# tag-267 – Major sperm protein in Caenorhabditis elegans [Q23205]

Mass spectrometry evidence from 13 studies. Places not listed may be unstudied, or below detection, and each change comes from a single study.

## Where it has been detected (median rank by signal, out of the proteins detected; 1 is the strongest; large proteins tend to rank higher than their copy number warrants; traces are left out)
gonad [no. 1200 of 2500 (1 study)]
whole organism [no. 1700 of 5100 (3 studies, 1500 to 1900)]
whole animal [no. 1900 of 5000 (3 studies, 1600 to 2700)]
whole body [no. 2800 of 5100 (3 studies, 2600 to 3200)]
young adult [no. 3200 of 5400 (1 study)]

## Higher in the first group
whole adult Caenorhabditis elegans worms fed E. coli HT115 | ncl-1 RNAi vs control RNAi at adult day 2 | 1.8-fold (n=5)
whole adult Caenorhabditis elegans worms fed E. coli HT115 | ncl-1 RNAi vs control RNAi at adult day 6 | 2.1-fold (n=5)
whole adult Caenorhabditis elegans worms fed E. coli HT115 | ncl-1 RNAi vs control RNAi at adult day 12 | 3.3-fold (n=5)

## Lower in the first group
insoluble protein aggregates from Caenorhabditis elegans | day 6 vs day 0, wild type | 3.5-fold (n=3)
whole adult Caenorhabditis elegans worms fed E. coli HT115 | adult day 12 vs adult day 2, both control RNAi | 2.1-fold (n=5)

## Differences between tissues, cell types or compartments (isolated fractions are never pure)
Caenorhabditis elegans | gonad vs intestine, tissue pooled from five worms | 4.6-fold higher (n=4)